Title: Putative ribosome-binding factor A, mitochondrial (RBFA), Homo sapiens

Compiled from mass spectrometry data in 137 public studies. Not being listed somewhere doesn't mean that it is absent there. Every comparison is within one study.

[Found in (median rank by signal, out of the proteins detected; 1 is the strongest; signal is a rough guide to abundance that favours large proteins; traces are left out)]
• jejunal mucosa  rank 660 of 6400 (1 study)
• iPSC-derived midbrain progenitor cells  rank 1100 of 6700 (1 study)
• AML cells  rank 2600 of 6600 (1 study)
• jejunal enterocytes  rank 3300 of 6200 (1 study)
• left ventricle  rank 3600 of 6200 (3 studies, 3400 to 4400)
• myocardium  rank 3600 of 6000 (1 study)
• NCI-H660 cells  rank 4500 of 9500 (1 study)
• breast tumor  rank 3200 of 4600 (1 study)
• left atrium  rank 3400 of 5300 (1 study)
• Flp-In T-REx 293 cells  rank 4300 of 8300 (1 study)
• MCF7 cells  rank 4200 of 7800 (7 studies, 1500 to 5700)
• proximal tubular epithelial cells  rank 3800 of 6400 (1 study)
• VL-17A cells  rank 3700 of 6100 (1 study)
• lymphoma cell lines  rank 4600 of 9100 (1 study)
• MCF10A cells  rank 4100 of 7200 (3 studies, 1600 to 6400)
• intestinal epithelial cell monolayers  rank 3700 of 5500 (1 study)
• JJN-3 cells  rank 4600 of 8400 (1 study)
• HCT116 cells  rank 4300 of 7300 (10 studies, middle half 4000 to 5200)
• mobilized peripheral blood CD34+ cells  rank 4600 of 8300 (1 study)
• pericytes (Homo sapiens with Severe acute respiratory syndrome coronavirus 2)  rank 4100 of 6500 (1 study)
• mesenchymal stem cells  rank 4200 of 6800 (1 study)
• iPS cells  rank 4300 of 7100 (2 studies, 3000 to 5600)
• HEK293T cells  rank 4400 of 7300 (7 studies, 2500 to 6400)
• HepG2 cells  rank 4500 of 7700 (6 studies, 3800 to 6100)
• MEG-01 cells  rank 4400 of 7300 (2 studies, 4000 to 4800)
• CD4+ T cells  rank 4500 of 7700 (1 study)
• colon organoids  rank 4500 of 7500 (1 study)
• glioma stem cells  rank 4800 of 8500 (2 studies, 3900 to 5800)
• K562 cells  rank 4800 of 8300 (2 studies, 4300 to 5300)
• pericytes (Homo sapiens with Human immunodeficiency virus 1 with Severe acute respiratory syndrome coronavirus 2)  rank 4300 of 6500 (1 study)
• IMR-90 cells  rank 4600 of 7500 (1 study)
• PC-3 cells  rank 4900 of 8300 (2 studies, 3800 to 6000)
• pancreatic cancer cells  rank 4500 of 7000 (2 studies, 3600 to 5400)
• GP2d cells  rank 4300 of 6200 (1 study)
• A549 cells  rank 4800 of 8000 (3 studies, 3600 to 4900)
• D283 Med cells  rank 5300 of 9600 (1 study)
• fibroblasts  rank 4800 of 7600 (1 study)
• HEK293 cells  rank 4800 of 7700 (9 studies, middle half 4100 to 5200)
• H460 cells  rank 4400 of 6500 (1 study)
• OCI-Ly1 cells  rank 4900 of 7900 (1 study)
• pericytes  rank 4500 of 6500 (1 study)
• induced pluripotent stem cells  rank 5000 of 8100 (3 studies, 4500 to 6500)
• Ramos cells  rank 4600 of 6800 (1 study)
• H441 cells  rank 4900 of 7700 (2 studies, 4500 to 5300)
• Huh7 cells  rank 4800 of 7500 (4 studies, 3900 to 6500)
• GSC456 glioblastoma stem cells  rank 4700 of 7000 (1 study)
• leukemic stem/progenitor cells  rank 5000 of 7800 (1 study)
• U2OS cells  rank 5000 of 7800 (6 studies, 2900 to 6000)
• KM12C cells  rank 4700 of 6800 (1 study)
• N/TERT-1 keratinocytes  rank 4700 of 6900 (1 study)
• HAP1 cells  rank 5100 of 7800 (2 studies, 4700 to 5500)
• embryonic stem cells  rank 5500 of 9000 (1 study)
• SK-MEL-28 cells  rank 6000 of 11000 (1 study)
• cultured breast cell line  rank 4900 of 6900 (1 study)
• Merkel cell carcinoma xenograft tumor (Homo sapiens with Mus musculus)  rank 6000 of 11000 (1 study)
• LNCaP cells  rank 5500 of 8800 (1 study)
• foreskin fibroblasts  rank 5600 of 9000 (1 study)
• iPSC-derived cardiomyocytes  rank 6200 of 11000 (1 study)
• PANC-1 cells  rank 5400 of 8200 (2 studies, 4800 to 5900)
• MV4-11 cells  rank 5400 of 8400 (2 studies, 4900 to 6000)
• 293T cells  rank 5200 of 7600 (1 study)
• BT-549 cells  rank 5200 of 7500 (1 study)
• 1321N1 cells  rank 6300 of 11000 (1 study)
• Huh7 cells (Homo sapiens with Severe acute respiratory syndrome coronavirus 2)  rank 5300 of 7600 (1 study)
• 293T cells (Homo sapiens with Severe acute respiratory syndrome coronavirus 2)  rank 5300 of 7600 (1 study)
• embryoid bodies  rank 5800 of 9000 (1 study)
• NALM-6 cells  rank 5500 of 8100 (1 study)
• induced neurons  rank 5700 of 8700 (2 studies, 4700 to 6700)
• kidney tubular epithelial cells  rank 5900 of 9200 (1 study)
• MDA-MB-468 cells  rank 5800 of 8800 (2 studies, 4600 to 7000)
• SH-SY5Y cells  rank 6000 of 9000 (2 studies, 5600 to 6300)
• A375 cells  rank 5900 of 8600 (2 studies, 5500 to 6200)
• PSN1 cells  rank 6100 of 8900 (1 study)
• prostate cancer cells  rank 6500 of 9600 (1 study)
• MDA-MB-231 cells  rank 6500 of 9400 (1 study)
• LS180 cells  rank 7300 of 11000 (1 study)

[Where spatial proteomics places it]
• mitochondrion  U2OS cells, NCI-H1568 cells, Flp-In 293 cells, HEK293 cells, A549 cells
• mitochondrial matrix  HEK293 cells, U251 cells

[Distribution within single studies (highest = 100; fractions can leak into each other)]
• HCC2157 cells 100, MDA-MB-453 cells 87, BT-549 cells 75, MDA-MB-468 cells 75, down to MDA-MB-231 cells 57

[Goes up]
• human 22Rv1 prostate cancer cells vs human RWPE-1 benign prostate epithelial cells | 22Rv1 prostate cancer cells vs benign RWPE-1 cells, both in MEM | 1.9x (n=3)
• primary B cells isolated from human peripheral blood and cultured | EBV infection (4 days) vs uninfected | 1.5x (n=3)
• primary B cells isolated from human peripheral blood and cultured | EBV infection (7 days) vs uninfected | 1.5x (n=3)
• 10-week cortical organoids differentiated from human induced pluripotent stem cells vs human induced pluripotent stem cells (UCLiOO017-A-1 line) | cortical organoids (IDMA medium) vs undifferentiated iPSCs | 1.8x (n=3)
• human HCT116 colorectal cancer cells | BRG1 knockout after 8 months vs early time point | 1.5x (n=2)
• human HMC3 microglial cells | narciclasine (24 h) vs DMSO | 1.8x (n=3)
• human HMC3 microglial cells | Torin2 (24 h) vs DMSO | 1.9x (n=3)
• H9 human embryonic stem cells differentiating into induced neurons by NGN2 induction | day 1 vs day 0 of neuronal differentiation | 1.8x (n=2)
• human Ff-I01 iPSCs differentiated into hepatocyte-like cells in 2D culture | day 11 of differentiation vs day 0 iPSCs | 1.4x (n=3)
• human Ff-I01 iPSCs differentiated into hepatocyte-like cells in 2D culture | day 13 of differentiation vs day 0 iPSCs | 2.3x (n=3)
• human Ff-I01 iPSCs differentiated into hepatocyte-like cells in 2D culture | day 17 of differentiation vs day 0 iPSCs | 4.2x (n=2)
• human Ff-I01 iPSCs differentiated into hepatocyte-like cells in 2D culture | day 21 of differentiation vs day 0 iPSCs | 2.5x (n=3)
• human jejunal enteroids derived from adult stem cells | apical-out suspension culture vs Matrigel culture, both in differentiation medium for 6 days | 210x (n=4)
• human LNCaP prostate cancer cells vs human RWPE-1 benign prostate epithelial cells | LNCaP prostate cancer cells vs benign RWPE-1 cells, both in MEM | 2.4x (n=3)
• human MDA-MB-231 breast cancer cells | palbociclib (7 days) vs DMSO, in serum-containing medium | 1.4x (n=2)
• human MDA-MB-231 breast cancer cells | palbociclib (7 days) vs DMSO, serum-free medium for the last 24 h | 1.5x (n=3)
• human OCI-Ly18 diffuse large B cell lymphoma cells | EZH2 inhibitor vs DMSO | 4.2x (n=4)
• human PANC-1 pancreatic cancer cells | PRLX-93936 (500 nM, 10 h) vs DMSO | 1.6x (n=3)
• human RWPE-1 benign prostate epithelial cells | KSFM vs MEM culture medium in RWPE-1 cells | 1.6x (n=3)
• human U251 glioblastoma cells under continuous temozolomide treatment | temozolomide for 3 days vs untreated | 1.8x (n=5)
• human U251 glioblastoma cells under continuous temozolomide treatment | temozolomide for 6 days vs untreated | 2.4x (n=5)
• human U251 glioblastoma cells under continuous temozolomide treatment | temozolomide for 10 days vs untreated | 1.7x (n=5)
• human U251 glioblastoma cells under continuous temozolomide treatment | temozolomide for 13 days vs untreated | 1.6x (n=5)

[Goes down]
• human Calu-3 cells | SARS-CoV-2 infection (24 h) vs mock | 1.6x (n=3)
• patient-derived GNS166 glioma stem cells cultured as adherent neural stem cell cultures | 5 µM FRB44 vs untreated | 1.7x (n=4)
• human HEK293 cells | COX6B1 knockout vs wild type | 1.9x (n=3)
• human HEK293 cells | ATP5F1B knockout vs wild type | 1.6x (n=3)
• human HEK293T cells | chronic heat stress 39 °C for 1 day vs 37 °C, wild type | 1.5x (n=3)
• human HEK293T cells | chronic heat stress 39 °C for 4 days vs 37 °C, wild type | 1.7x (n=3)
• human HEK293T cells | chronic heat stress 39 °C for 4 days vs 37 °C, Hsp90α knockout | 1.9x (n=3)
• human HEK293T cells | chronic heat stress 39 °C for 4 days vs 37 °C, Hsp90β knockout | 1.7x (n=3)
• human imBMEP-A immortalized bone marrow erythroid progenitor cells | day 7 vs day 0 of differentiation | 2.9x (n=8)
• proliferative early-passage human IMR90 lung fibroblasts | hydrogen peroxide (2 h, lysed 24 h later) vs untreated | quantified only in untreated (n=3)
• H9 human embryonic stem cells differentiating into induced neurons by NGN2 induction | day 4 vs day 0 of neuronal differentiation | 1.4x (n=2)
• H9 human embryonic stem cells differentiating into induced neurons by NGN2 induction | day 6 vs day 0 of neuronal differentiation | 1.4x (n=2)
• H9 human embryonic stem cells differentiating into induced neurons by NGN2 induction | day 8 vs day 0 of neuronal differentiation | 1.8x (n=2)
• H9 human embryonic stem cells differentiating into induced neurons by NGN2 induction | day 10 vs day 0 of neuronal differentiation | 1.9x (n=2)
• H9 human embryonic stem cells differentiating into induced neurons by NGN2 induction | day 12 vs day 0 of neuronal differentiation | 1.9x (n=2)
• human MCF7 breast cancer cells | long-term estrogen-deprived (LTED) vs parental, both serum-starved and unstimulated | 2.3x (n=3)
• human MCF7 breast cancer cells | long-term estrogen-deprived (LTED) cells in their own estrogen-free medium vs parental cells in normal medium | 1.8x (n=3)
• human MCF7 breast cancer cells | long-term estrogen deprivation vs parental regular medium | 1.8x (n=3)
• human ReNcell neural stem cells differentiated into neurons | day 3 vs day 0 of neuronal induction, 2D culture | 1.7x (n=2)
• human ReNcell neural stem cells differentiated into neurons | day 8 vs day 0 of neuronal induction, 2D culture | 2.8x (n=2)
• human ReNcell neural stem cells differentiated into neurons | day 18 vs day 0 of neuronal induction, 2D culture | 2.1x (n=2)
• human ReNcell neural stem cells differentiated into neurons | day 18 vs day 0 of neuronal induction, 3D culture | 1.5x (n=2)
• in vitro differentiated human SGBS adipocytes | 10 µM TBBPA vs DMSO (8 days) | 2.3x (n=4)

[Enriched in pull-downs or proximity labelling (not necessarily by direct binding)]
• StcE E447D mucin pull-downs from human Capan-2 pancreatic cancer cell lysate vs human Capan-2 pancreatic cancer cell lysate | StcE E447D pull-down vs unenriched lysate | 89x (n=3)
• streptavidin pull-downs of biotin-labelled proteins from human HEK293 cells expressing mitochondrial matrix-targeted APEX2 | MTS-APEX2 labelling pull-down vs negative control | quantified only in MTS-APEX2 (n=3)
• pull-downs with recombinant K57A-Rlig1 from lysates of human HEK293 Rlig1-knockout cells vs pull-downs with beads alone from lysates of human HEK293 Rlig1-knockout cells | K57A-Rlig1 pull-down vs bead control, unstressed cells | quantified only in K57A-Rlig1 (n=3)
• Strep-tag pull-downs from human HEK293T cell lysate with recombinant H1.2 bait vs Strep-tag pull-downs from human HEK293T cell lysate with no bait protein | H1.2 pull-down vs beads only | 3.2x (n=3)
• streptavidin pull-downs from human cells with doxycycline-induced NRAS Q61R expression after 14 days of senescence induction | 673A-MA probe pull-down vs DMSO no-probe control | quantified only in 673A-MA probe (n=4)